## MPRIP, Myosin phosphatase Rho interacting protein, Macaca fascicularis [A0A2K5WIL3]

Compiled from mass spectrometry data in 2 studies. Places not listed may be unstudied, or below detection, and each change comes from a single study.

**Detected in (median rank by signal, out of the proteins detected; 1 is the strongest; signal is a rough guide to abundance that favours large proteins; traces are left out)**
  cerebral cortex	rank 650 of 5300 (1 study)
  spinal cord	rank 1400 of 5200 (1 study)

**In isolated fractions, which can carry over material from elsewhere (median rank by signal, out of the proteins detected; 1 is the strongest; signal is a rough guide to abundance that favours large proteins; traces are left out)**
  cerebral cortex, synaptosomes	rank 1300 of 7900 (1 study)